## Aldh6a1 – Methylmalonate-semialdehyde/malonate-semialdehyde dehydrogenase [acylating], mitochondrial in Rattus norvegicus

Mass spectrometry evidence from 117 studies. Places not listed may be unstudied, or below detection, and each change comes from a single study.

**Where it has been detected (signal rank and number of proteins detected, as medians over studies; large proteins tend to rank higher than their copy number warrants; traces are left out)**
• kidney  #12 of 4000 (6 studies, 6 to 26)
• kidney tubules  #26 of 5900 (1 study)
• glomerulus  #37 of 6200 (1 study)
• liver  #27 of 3000 (14 studies, middle half 23 to 35)
• left ventricle  #44 of 5400 (1 study)
• right atrium  #61 of 5700 (1 study)
• liver microtissues  #26 of 880 (1 study)
• left atrium  #68 of 5600 (1 study)
• primary hepatocytes  #43 of 2200 (1 study)
• heart left ventricle  #60 of 3000 (6 studies, 27 to 120)
• right ventricle  #62 of 3200 (2 studies, 41 to 83)
• Sertoli cells  #87 of 4400 (1 study)
• heart  #80 of 2100 (14 studies, middle half 54 to 97)
• heart ventricle  #100 of 2100 (1 study)
• neurointermediate lobe of pituitary  #210 of 7400 (2 studies, 180 to 240)
• lateral septum  #200 of 3800 (1 study)
• submandibular gland  #230 of 4700 (1 study)
• prostate  #290 of 3900 (1 study)
• trigeminal ganglion  #340 of 4800 (1 study)
• visual cortex  #230 of 1900 (1 study)
• muscle  #200 of 1400 (1 study)
• spinal cord  #400 of 5500 (4 studies, 250 to 560)
• medial amygdala  #370 of 4500 (1 study)
• cerebellar white matter  #390 of 4900 (1 study)
• cochlea  #260 of 2000 (1 study)
• skeletal muscle  #330 of 2600 (2 studies, 300 to 370)
• hippocampus  #430 of 4200 (10 studies, middle half 370 to 480)
• atrial cardiomyocytes  #450 of 4400 (1 study)
• frontal cortex  #510 of 5800 (2 studies, 400 to 630)
• testis  #380 of 3000 (4 studies, 320 to 520)
• cerebellum molecular layer  #530 of 5100 (1 study)
• lung  #570 of 5100 (3 studies, 530 to 640)
• cardiomyocytes  #470 of 3500 (4 studies, 140 to 770)
• neocortex  #480 of 3300 (1 study)
• brain  #490 of 3200 (9 studies, middle half 350 to 540)
• plantaris muscle  #290 of 1100 (1 study)
• ovary  #440 of 2400 (1 study)
• bone marrow mesenchymal stromal cells  #780 of 7300 (1 study)
• colon  #420 of 1800 (1 study)
• spermatocytes  #650 of 4300 (1 study)
• ependymal cells  #340 of 1100 (1 study)
• nucleus accumbens  #780 of 5900 (2 studies, 650 to 900)
• tibialis anterior muscle  #300 of 640 (1 study)
• cardiomyocyte-neuron co-culture  #600 of 2500 (1 study)
• R28 cells  #870 of 4200 (1 study)
• thymus  #850 of 3800 (1 study)
• NR8383 cells  #830 of 3700 (2 studies, 660 to 1000)
• spinal dorsal horn  #570 of 1700 (1 study)
• spermatids  #980 of 4200 (1 study)
• cerebral cortex  #960 of 3900 (1 study)
• cortical neurons  #900 of 3300 (2 studies, 670 to 1100)
• NR8383 macrophages  #580 of 1300 (1 study)
• medial prefrontal cortex  #1100 of 4500 (1 study)
• spleen  #1100 of 2600 (1 study)
• PC12 cells  #1300 of 3700 (2 studies, 400 to 2200)
• bronchoalveolar lavage fluid  #740 of 1100 (1 study)
• oligodendrocyte precursor cells  #1300 of 3400 (1 study)
• astrocytes  #1500 of 3700 (1 study)
• INS-1 832/13 cells  #1400 of 3200 (1 study)
• cardiac fibroblasts  #1400 of 2800 (1 study)
• INS-1E cells  #3000 of 10000 (1 study)
• heart primordium  #2900 of 7200 (1 study)
• RCS cells  #2000 of 3400 (1 study)
• INS-1 cells  #2500 of 5000 (1 study)
• primitive heart tube  #3100 of 7100 (1 study)
• cultured neuronal cells  #4100 of 6300 (1 study)

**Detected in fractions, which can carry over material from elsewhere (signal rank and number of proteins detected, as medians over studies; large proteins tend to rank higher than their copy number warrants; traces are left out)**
• outer renal cortex, depleted of abundant proteins  #26 of 1500 (1 study)
• juxtamedullary renal cortex, depleted of abundant proteins  #35 of 1500 (1 study)
• kidney, mitochondria  #27 of 810 (1 study)
• cardiomyocytes, membranes and myofilaments  #63 of 1500 (1 study)
• heart, mitochondria  #64 of 790 (1 study)
• right ventricle, mitochondria  #120 of 2500 (1 study)
• prefrontal cortex, cytosol  #100 of 1200 (2 studies)
• frontal cortex, synaptosomes  #290 of 6700 (1 study)
• hippocampus, synaptoneurosomes  #280 of 3800 (1 study)
• hippocampus, synaptosomes  #300 of 2100 (1 study)
• striatum, membranes  #410 of 2400 (1 study)
• liver, microsomes  #780 of 5400 (1 study)
• prefrontal cortex, synaptosomes  #460 of 1800 (1 study)
• INS-1E cells, membranes  #2000 of 9300 (1 study)
• L6 myoblasts, membranes  #1700 of 6200 (1 study)

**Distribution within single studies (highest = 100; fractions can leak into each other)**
• left ventricle 100, right ventricle 98, right atrium 49, left atrium 44
• kidney 100, liver 84, heart 62, skeletal muscle 11, down to spleen 1
• kidney 100, skeletal muscle 7, testis 5, lung 4
• kidney 100, liver 74, brain 8, testis 8
• fractions of INS-1E cells: membranes 100, whole 62, nucleus 17

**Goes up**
• 3 days of differentiation vs undifferentiated myoblasts [membrane-enriched fraction of rat L6 myoblast cell line differentiated into myotubes]: 1.5x (n=3)
• 7-day myotubes vs undifferentiated myoblasts [membrane-enriched fraction of rat L6 myoblast cell line differentiated into myotubes]: 2.2x (n=3)

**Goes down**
• TNBS-induced ulcerative colitis vs untreated control [colon tissue of rats]: 1.5x (n=3)
• myocardial infarction vs sham operation, 15 days after operation [heart tissue of rats]: 1.5x (n=3)
• 15 days vs day of myocardial infarction, untreated [heart tissue of rats]: 1.5x (n=3)

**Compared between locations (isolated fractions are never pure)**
• brain vs liver [Rattus norvegicus]: 9x lower (n=3)
• cardiac fibroblasts vs cardiomyocytes [Rattus norvegicus]: 3.1x lower (n=3)
• nucleus vs total lysate [Rattus norvegicus INS-1E cells]: 3.4x lower (n=3)
• kidney vs lung [Rattus norvegicus]: 27x higher (n=8, technical repeats)
• tubules vs glomeruli, after ex vivo perifusion [Rattus norvegicus]: 2.2x higher (n=3)
• left atrium vs left ventricle [heart tissue of rats]: 2.2x lower (n=3)
• liver vs brain [Rattus norvegicus]: 13x higher (n=8, technical repeats)
• lung vs kidney [Rattus norvegicus]: 30x lower (n=4)
• skeletal muscle vs liver, both fresh frozen [Rattus norvegicus]: 4.6x lower (n=4)
• right atrium vs right ventricle [heart tissue of rats]: 2x lower (n=3)
• skeletal muscle vs heart [Rattus norvegicus]: 4.9x lower (n=8, technical repeats)
• leg muscle vs kidney [Rattus norvegicus]: 13x lower (n=4)
• testis vs liver, both fresh frozen [Rattus norvegicus]: 12x lower (n=4)
• testis vs kidney [Rattus norvegicus]: 21x lower (n=4)
• testis vs liver [Rattus norvegicus]: 9x lower (n=3)